Proteome changes in wild-type Saccharomyces cerevisiae after 2 h in glycerol medium at 37°C versus glucose (1 to 237 of 713)

Wild-type BY4741 yeast were grown in rich glucose medium and then moved to glycerol medium at 37°C for 2 hours. Their whole-cell proteome was compared with cells kept in glucose. Without glucose, the cells lift glucose repression and switch to respiratory metabolism, and they also go through a mild heat stress. The study used this shift to follow how RNA polymerase III is removed from tRNA genes when nutrients change.

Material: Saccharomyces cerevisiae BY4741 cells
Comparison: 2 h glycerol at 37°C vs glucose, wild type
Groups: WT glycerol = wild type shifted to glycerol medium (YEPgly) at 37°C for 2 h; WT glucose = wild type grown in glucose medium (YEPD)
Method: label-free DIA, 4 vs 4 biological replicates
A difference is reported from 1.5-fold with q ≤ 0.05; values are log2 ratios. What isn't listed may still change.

Of 4150 proteins tested, 432 were higher and 281 lower in “WT glycerol” than in “WT glucose”.

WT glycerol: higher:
gene_name	accession	description	log2_fold_change	consistent_replicates	q
TMA10	Q06177	Translation machinery-associated protein 10	+10.2	4/4	5e-09
SPG4	Q04438	Stationary phase protein 4	+7.5	4/4	4e-10
ISF1	P32488	Increasing suppression factor 1	+7.0	4/4	1e-07
RGI2	P40188	Respiratory growth induced protein 2	+6.7	4/4	4e-07
PUT1	P09368	Proline dehydrogenase, mitochondrial	+5.7	4/4	5e-07
ADY2	P25613	Accumulation of dyads protein 2	+5.5	4/4	1e-06
ACS1	Q01574	Acetyl-coenzyme A synthetase 1	+5.0	4/4	4e-09
YNL195C	P40168	Uncharacterized protein YNL195C	+4.9	4/4	7e-07
CSR2	Q12734	Transcription factor CSR2	+4.8	4/4	2e-06
YNL194C	P40169	Uncharacterized plasma membrane protein YNL194C	+4.6	4/4	7e-09
NDE2	Q07500	External NADH-ubiquinone oxidoreductase 2, mitochondrial	+4.6	4/4	3e-05
ADH2	P00331	Alcohol dehydrogenase 2	+4.6	4/4	6e-08
YKL187C	P34231	Uncharacterized protein YKL187C	+4.5	4/4	6e-07
STF2	P16965	ATPase-stabilizing factor 15 kDa protein	+4.4	4/4	2e-10
NCE103	P53615	Carbonic anhydrase	+4.3	4/4	2e-09
HBT1	Q07653	Protein HBT1	+4.2	4/4	3e-08
BDH2	P39713	Probable diacetyl reductase [(R)-acetoin forming] 2	+3.9	4/4	5e-09
RGI1	P40043	Respiratory growth induced protein 1	+3.6	4/4	2e-09
CAT8	P39113	Regulatory protein CAT8	+3.6	4/4	2e-06
ALD4	P46367	Potassium-activated aldehyde dehydrogenase, mitochondrial	+3.6	4/4	1e-09
MBR1	P23493	Mitochondrial biogenesis regulation protein 1	+3.6	4/4	1e-07
NQM1	P53228	Transaldolase NQM1	+3.5	4/4	2e-10
POT1	P27796	3-ketoacyl-CoA thiolase, peroxisomal	+3.5	4/4	4e-09
ALD3	P54114	Aldehyde dehydrogenase [NAD(P)+] 2	+3.5	4/4	2e-06
HXT6/HXT7	P39003	High-affinity hexose transporter HXT6	+3.5	4/4	2e-08
RTN2	Q12443	Reticulon-like protein 2	+3.5	4/4	9e-08
INO1	P11986	Inositol-3-phosphate synthase	+3.4	4/4	0.0001
YBR085C-A	O43137	Uncharacterized protein YBR085C-A	+3.4	4/4	4e-10
CTA1	P15202	Peroxisomal catalase A	+3.4	4/4	2e-06
ARO10	Q06408	Transaminated amino acid decarboxylase	+3.4	4/4	7e-10
HSP12	P22943	12 kDa heat shock protein	+3.2	4/4	9e-09
FOX2	Q02207	Peroxisomal hydratase-dehydrogenase-epimerase	+3.2	4/4	5e-08
YAT2	P40017	Carnitine O-acetyltransferase YAT2	+3.1	4/4	0.0001
SUC2	P00724	Invertase 2	+3.1	4/4	1e-08
IGD1	P43598	Inhibitor of glycogen debranching 1	+3.0	4/4	2e-09
TMA17	Q12513	Translation machinery-associated protein 17	+3.0	4/4	5e-09
GIP2	P40036	GLC7-interacting protein 2	+3.0	4/4	3e-06
PDH1	Q12428	Probable 2-methylcitrate dehydratase	+2.9	4/4	8e-06
GCY1	P14065	Glycerol 2-dehydrogenase (NADP(+))	+2.9	4/4	2e-08
DCS2	Q12123	Inactive diphosphatase DCS2	+2.8	4/4	6e-09
CYB2	P00175	L-lactate dehydrogenase (cytochrome)	+2.8	4/4	3e-08
ATH1	P48016	Periplasmic acid trehalase ATH1	+2.8	4/4	0.0003
RTC3	P38804	Restriction of telomere capping protein 3	+2.7	4/4	2e-08
AIM17	P23180	Probable oxidoreductase AIM17	+2.7	4/4	4e-10
SDH6	Q3E785	Succinate dehydrogenase assembly factor 1, mitochondrial	+2.6	4/4	0.0002
CYC7	P00045	Cytochrome c isoform 2	+2.6	4/4	1e-07
ATG8	P38182	Autophagy-related protein 8	+2.6	4/4	0.0002
YLR177W	Q06251	Uncharacterized protein YLR177W	+2.6	4/4	0.0009
GDB1	Q06625	Glycogen debranching enzyme	+2.6	4/4	2e-07
IDP3	P53982	Isocitrate dehydrogenase [NADP]	+2.6	4/4	3e-06
GND2	P53319	6-phosphogluconate dehydrogenase, decarboxylating 2	+2.6	4/4	4e-06
TSL1	P38427	Trehalose synthase complex regulatory subunit TSL1	+2.6	4/4	5e-08
PGM2	P37012	Phosphoglucomutase 2	+2.5	4/4	2e-07
SOL4	P53315	6-phosphogluconolactonase 4	+2.5	4/4	5e-07
COX26	Q2V2P9	Cytochrome c oxidase subunit 26, mitochondrial	+2.5	4/4	8e-07
YNR014W	P53719	Uncharacterized protein YNR014W	+2.5	4/4	0.001
SSA4	P22202	Heat shock protein SSA4	+2.5	4/4	2e-09
MSC1	Q03104	Meiotic sister chromatid recombination protein 1	+2.5	4/4	7e-08
SPS19	P32573	Peroxisomal 2,4-dienoyl-CoA reductase SPS19 [(3E)-enoyl-CoA-producing]	+2.4	4/4	5e-08
PHO89	P38361	Phosphate permease PHO89	+2.4	4/4	0.0003
HXT5	P38695	Probable glucose transporter HXT5	+2.4	4/4	7e-08
FMP16	Q12497	Protein FMP16, mitochondrial	+2.4	4/4	2e-07
GUT1	P32190	Glycerol kinase	+2.3	4/4	2e-07
HEF3	P53978	Elongation factor 3B	+2.3	4/4	4e-06
YNR034W-A	Q3E841	Uncharacterized protein YNR034W-A	+2.3	4/4	2e-06
UBX6	P47049	UBX domain-containing protein 6	+2.3	4/4	8e-05
YGR127W	P53275	Uncharacterized protein YGR127W	+2.3	4/4	1e-07
ALD2/ALD3	P47771	Aldehyde dehydrogenase [NAD(P)+] 1	+2.2	4/4	1e-06
UIP4	Q08926	ULP1-interacting protein 4	+2.2	4/4	2e-07
TFS1	P14306	Carboxypeptidase Y inhibitor	+2.2	4/4	4e-07
EMP46	Q12396	Protein EMP46	+2.2	4/4	0.0001
GPH1	P06738	Glycogen phosphorylase	+2.2	4/4	4e-06
YOR289W	Q12012	Uncharacterized protein YOR289W	+2.2	4/4	1e-05
PHM7	Q12252	Phosphate metabolism protein 7	+2.2	4/4	1e-06
PAI3	P01094	Protease A inhibitor 3	+2.1	4/4	2e-06
GUT2	P32191	Glycerol-3-phosphate dehydrogenase, mitochondrial	+2.1	4/4	1e-07
YMR196W	Q04336	Uncharacterized protein YMR196W	+2.1	4/4	2e-07
PRM8	P53174	Pheromone-regulated membrane protein 8	+2.1	4/4	1e-07
ADR1	P07248	Regulatory protein ADR1	+2.1	4/4	9e-08
CTT1	P06115	Catalase T	+2.1	4/4	2e-05
YIL055C	P40523	Uncharacterized protein YIL055C	+2.1	4/4	8e-05
HXK1	P04806	Hexokinase-1	+2.1	4/4	2e-08
YHR138C	P38841	Uncharacterized protein YHR138C	+2.0	4/4	2e-07
BDH1	P39714	(R,R)-butanediol dehydrogenase	+2.0	4/4	2e-08
TSA2	Q04120	Peroxiredoxin TSA2	+2.0	4/4	2e-06
PDR15	Q04182	ATP-dependent permease PDR15	+2.0	4/4	5e-05
PET10	P36139	Protein PET10	+2.0	4/4	3e-08
YDL199C	Q12407	Putative metabolite transport protein YDL199C	+2.0	4/4	9e-05
YPK2	P18961	Serine/threonine-protein kinase YPK2/YKR2	+2.0	4/4	0.0002
MHO1	P47085	MEMO1 family protein MHO1	+2.0	4/4	1e-06
ATG34	Q12292	Autophagy-related protein 34	+1.9	4/4	4e-06
ECI1	Q05871	3,2-trans-enoyl-CoA isomerase	+1.9	4/4	4e-07
COX7	P10174	Cytochrome c oxidase subunit 7, mitochondrial	+1.9	4/4	0.0004
YML131W	Q03102	Uncharacterized membrane protein YML131W	+1.9	4/4	2e-09
SDS24	P38314	Protein SDS24	+1.9	4/4	4e-07
HSP26	P15992	Heat shock protein 26	+1.9	4/4	1e-06
GOR1	P53839	Glyoxylate reductase 1	+1.9	4/4	3e-07
GSY2	P27472	Glycogen [starch] synthase isoform 2	+1.9	4/4	1e-06
HFD1	Q04458	Fatty aldehyde dehydrogenase HFD1	+1.8	4/4	9e-07
GLK1	P17709	Glucokinase-1	+1.8	4/4	3e-08

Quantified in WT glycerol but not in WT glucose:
gene_name	protein_id	description	replicates_detected
SPG1	P50088	Stationary phase gene 1 protein	4/4
SIP18	P50263	Protein SIP18	4/4
ATO2	P32907	Ammonia transport outward protein 2	4/4
GPG1	P53130	Heterotrimeric G protein gamma subunit GPG1	4/4
YER121W	P40076	Uncharacterized protein YER121W	4/4
YMR206W	Q03695	Uncharacterized protein YMR206W	4/4
POX1	P13711	Acyl-coenzyme A oxidase	4/4
USV1	Q12132	Nutrient and stress factor 1	4/4
FUN19	P28003	SWIRM domain-containing protein FUN19	4/4
LEE1	Q02799	Zinc finger protein LEE1	4/4
BAG7	Q12128	Rho-GTPase-activating protein BAG7	4/4
YOR019W	Q99248	Uncharacterized protein YOR019W	4/4
PRR2	Q12310	Serine/threonine-protein kinase PRR2	4/4
XBP1	P40489	Transcriptional repressor XBP1	4/4
YPT53	P36019	GTP-binding protein YPT53	4/4
CIT3	P43635	Citrate synthase 3, mitochondrial	4/4
PIR3	Q03180	Cell wall mannoprotein PIR3	4/4
ATG36	P46983	Autophagy-related protein 36	4/4
MOH1	P38191	Protein yippee-like MOH1	4/4
YHR052C-B/YHR054C-B	P9WEN8	Uncharacterized protein YHR052C-B	4/4
FMP33	P46998	Mitochondrial membrane protein FMP33	4/4
YGR067C	P53243	Zinc finger protein YGR067C	4/4
BNS1	P50084	Protein BNS1	4/4
YKR075C	P36155	Uncharacterized protein YKR075C	4/4

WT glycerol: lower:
gene	protein_id	protein	log2_fold_change	consistent_replicates	q
STE6	P12866	Alpha-factor-transporting ATPase	-4.2	4/4	9e-06
MLF3	P32047	Protein MLF3	-4.1	4/4	5e-09
CCW12	Q12127	Covalently-linked cell wall protein 12	-3.4	4/4	1e-07
FRE1	P32791	Ferric/cupric reductase transmembrane component 1	-3.4	4/4	5e-06
FCY2	P17064	Purine-cytosine permease FCY2	-3.3	4/4	2e-08
SST2	P11972	Protein SST2	-3.2	4/4	3e-09
ISU2	Q12056	Iron sulfur cluster assembly protein 2, mitochondrial	-3.1	4/4	5e-08
KAR4	P25583	Karyogamy protein KAR4	-3.1	2/2	2e-05
VID24	P38263	GID complex substrate-recognition subunit 4	-2.9	4/4	0.0008
JJJ3	P47138	Diphthamide biosynthesis protein 4	-2.7	2/2	1e-05
MKT1	P40850	Post-transcriptional regulator MKT1	-2.7	4/4	7e-07
PHO84	P25297	Inorganic phosphate transporter PHO84	-2.7	4/4	6e-09
IPT1	P38954	Inositolphosphotransferase 1	-2.6	2/2	0.001
TY2B-LR2	P0C2J5	Transposon Ty2-LR2 Gag-Pol polyprotein	-2.6	3/3	0.002
PIR1	Q03178	Cell wall mannoprotein PIR1	-2.5	4/4	9e-05
SCP1	Q08873	Transgelin	-2.4	4/4	4e-07
CHK1	P38147	Serine/threonine-protein kinase CHK1	-2.4	2/2	0.004
DOT6	P40059	Transcriptional regulatory protein DOT6	-2.3	4/4	5e-09
MSG5	P38590	Tyrosine-protein phosphatase MSG5	-2.2	4/4	5e-05
HIP1	P06775	Histidine permease	-2.2	4/4	1e-05
GIC1	P38785	GTPase-interacting component 1	-2.1	4/4	0.0007
YLR413W	Q06689	Cell membrane protein YLR413W	-2.1	4/4	2e-08
CIS3	P47001	Cell wall mannoprotein CIS3	-2.0	4/4	6e-09
TY1B-MR1/TY1B-NL1	Q04214	Transposon Ty1-MR1 Gag-Pol polyprotein	-2.0	4/4	2e-06
CDC4	P07834	Cell division control protein 4	-2.0	4/4	9e-06
OPY2	Q06810	Protein OPY2	-2.0	4/4	3e-06
AHC2	P25649	ADA histone acetyltransferase complex component 2	-2.0	3/3	4e-06
AAH1	P53909	Adenine deaminase	-2.0	4/4	2e-09
TPN1	P53099	Vitamin B6 transporter TPN1	-2.0	4/4	3e-05
TAT1	P38085	Valine/tyrosine/tryptophan amino-acid permease 1	-1.9	4/4	7e-08
SIM1	P40472	Probable secreted beta-glucosidase SIM1	-1.9	4/4	4e-07
SUT1	P53032	Sterol uptake protein 1	-1.9	4/4	0.0001
FRK1	Q03002	Fatty acyl-CoA synthetase and RNA processing-associated kinase 1	-1.9	4/4	2e-05
YRF1-3/YRF1-7/YRF1-1/…	P0CX14	Y' element ATP-dependent helicase protein 1 copy 3	-1.9	2/2	0.03
TY1B-JR2/TY1B-MR1/TY1B-NL1	P47100	Transposon Ty1-JR2 Gag-Pol polyprotein	-1.8	4/4	2e-05
BDF2	Q07442	Bromodomain-containing factor 2	-1.8	4/4	3e-05
GDH1	P07262	NADP-specific glutamate dehydrogenase 1	-1.8	4/4	3e-08
RPI1	P23250	Negative RAS protein regulator protein	-1.8	4/4	7e-06
EXG1	P23776	Glucan 1,3-beta-glucosidase I/II	-1.8	4/4	9e-08
STE2	D6VTK4	Pheromone alpha factor receptor	-1.8	4/4	1e-07
MSN4	P33749	Zinc finger protein MSN4	-1.7	4/4	2e-05
SMF1	P38925	Manganese transporter SMF1	-1.7	4/4	2e-05
GCG1	P32656	Glutathione-specific gamma-glutamylcyclotransferase	-1.7	4/4	7e-06
YNG2	P38806	Chromatin modification-related protein YNG2	-1.7	4/4	9e-05
SRD1	P09007	Pre-rRNA-processing protein SRD1	-1.7	4/4	0.0002
SCW11	P53189	Probable family 17 glucosidase SCW11	-1.7	4/4	8e-08
TY1B-DR4	Q07793	Transposon Ty1-DR4 Gag-Pol polyprotein	-1.6	4/4	6e-08
UTH1	P36135	Probable secreted beta-glucosidase UTH1	-1.6	4/4	4e-07
DRE2	P36152	Fe-S cluster assembly protein DRE2	-1.6	4/4	4e-08
TOD6	P34219	Transcriptional regulatory protein TOD6	-1.6	4/4	1e-07
HLR1	Q04429	Protein HLR1	-1.6	4/4	3e-06
RMT2	Q03305	Protein arginine N-methyltransferase 2	-1.6	4/4	4e-07
FLC1	Q08967	Flavin carrier protein 1	-1.6	3/3	5e-05
GPM3	Q12326	Phosphoglycerate mutase 3	-1.6	4/4	6e-07
SEC59	P20048	Dolichol kinase	-1.6	2/2	0.004
MKK1	P32490	MAP kinase kinase MKK1/SSP32	-1.5	4/4	0.0003
GDS1	P41913	Protein GDS1	-1.5	4/4	3e-06
TY1B-NL1	Q12112	Transposon Ty1-NL1 Gag-Pol polyprotein	-1.5	4/4	0.0001
HCM1	P25364	Forkhead transcription factor HCM1	-1.5	4/4	0.001
LYP1	P32487	Lysine-specific permease	-1.5	3/3	0.0002
STP1	Q00947	Transcription factor STP1	-1.4	4/4	5e-06
YBL081W	P38180	Uncharacterized protein YBL081W	-1.4	4/4	2e-05
EGT2	P42835	Protein EGT2	-1.4	4/4	0.009
BOL1	Q3E793	BolA-like protein 1	-1.4	4/4	1e-07
JJJ2	P46997	J protein JJJ2	-1.4	4/4	0.002
YMR122W-A	Q3E842	Uncharacterized endoplasmic reticulum membrane protein YMR122W-A	-1.4	4/4	0.0002
TOS7	Q08157	Uncharacterized membrane protein TOS7	-1.4	4/4	2e-05
ARG80	P07249	Arginine metabolism regulation protein I	-1.4	4/4	0.007
SKG6	P32900	Protein SKG6	-1.4	4/4	9e-07
CLB2	P24869	G2/mitotic-specific cyclin-2	-1.3	4/4	0.009
ELO2	P25358	Fatty acid elongase 2	-1.3	4/4	2e-05
YBR285W	P38354	Putative uncharacterized protein YBR285W	-1.3	4/4	4e-05
SLD2	P34252	DNA replication regulator SLD2	-1.3	4/4	0.007
CPR2	P23285	Peptidyl-prolyl cis-trans isomerase B	-1.3	4/4	9e-05
HNM1	P19807	Choline transporter	-1.3	4/4	0.0003
TYW1	Q08960	S-adenosyl-L-methionine-dependent tRNA 4-demethylwyosine synthase	-1.3	4/4	2e-07
YBL028C	P38202	UPF0642 protein YBL028C	-1.3	4/4	2e-07
YAP5	P40574	AP-1-like transcription factor YAP5	-1.3	3/3	0.006
OLE1	P21147	Acyl-CoA desaturase 1	-1.3	4/4	5e-07
CHS3	P29465	Chitin synthase 3	-1.3	4/4	2e-06
GZF3	P42944	Protein GZF3	-1.3	4/4	3e-05
PPN2	P40152	Zinc-dependent endopolyphosphatase	-1.2	4/4	6e-06
CPA1	P07258	Carbamoyl phosphate synthase arginine-specific small chain	-1.2	4/4	9e-07
RIM101	P33400	pH-response transcription factor pacC/RIM101	-1.2	4/4	7e-05
SUE1	Q06524	Protein SUE1, mitochondrial	-1.2	4/4	0.01
FDO1	P40214	Protein FDO1	-1.2	4/4	2e-06
EAR1	Q03212	Protein EAR1	-1.2	3/3	0.01
RAD51	P25454	DNA repair protein RAD51	-1.1	4/4	1e-05
PHD1	P36093	Putative transcription factor PHD1	-1.1	3/3	0.01
BUL2	Q03758	Ubiquitin ligase-binding protein BUL2	-1.1	4/4	1e-06
WSC2	P53832	Cell wall integrity and stress response component 2	-1.1	4/4	0.0002
SWI5	P08153	Transcriptional factor SWI5	-1.1	4/4	0.007
BRF1	P29056	Transcription factor IIIB 70 kDa subunit	-1.1	4/4	4e-06
HOT1	Q03213	High-osmolarity-induced transcription protein 1	-1.1	4/4	0.0001
PUS9	Q12069	tRNA pseudouridine(32) synthase, mitochondrial	-1.1	4/4	0.006
DBF4	P32325	DDK kinase regulatory subunit DBF4	-1.1	4/4	0.0004
MRX6	P48564	MIOREX complex component 6	-1.1	3/3	0.001
TY2B-DR1	Q12472	Transposon Ty2-DR1 Gag-Pol polyprotein	-1.1	4/4	0.02
KTD1	P39548	Protein-toxin resistance protein KTD1	-1.1	4/4	0.008

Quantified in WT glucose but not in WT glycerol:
gene_name	accession	name	replicates_detected
OPT1	P40897	Oligopeptide transporter 1	4/4
CPR4	P25334	Peptidyl-prolyl cis-trans isomerase CPR4	4/4
VAC17	P25591	vacuole-related protein 17	4/4
VHT1	P53241	Vitamin H transporter	4/4
YAP7	Q08182	AP-1-like transcription factor YAP7	4/4
TYE7	P33122	Transcription factor TYE7	4/4
YJR056C	P47115	Uncharacterized protein YJR056C	4/4
ENA5	Q12691	Sodium/potassium exporting P-type ATPase 5	4/4
YJR015W	P47090	Uncharacterized endoplasmic reticulum membrane protein YJR015W	4/4
ESC8	Q08119	Protein ESC8	4/4
CAN1	P04817	Arginine permease CAN1	4/4
FAR1	P21268	Cyclin-dependent kinase inhibitor FAR1	4/4
AQR1	P53943	Probable transporter AQR1	4/4
YDR222W	Q04925	SVF1-like protein YDR222W	4/4

Proteins that are higher after the shift include ethanol and acetate-utilizing enzymes (ADH2, ACS1, ALD4, ALD3), peroxisomal beta-oxidation enzymes (POT1, POX1) with peroxisomal catalase CTA1, and the derepression activator CAT8, as expected for cells leaving glucose. Proteins that are lower include several mating-pathway components (STE6, SST2, KAR4, with FAR1 not detected after the shift) and nutrient permeases (FCY2, HIP1, PHO84, CAN1). Because temperature rose along with the carbon source change, stress-induced proteins such as TMA10, SPG4 and HBT1 may respond partly to heat.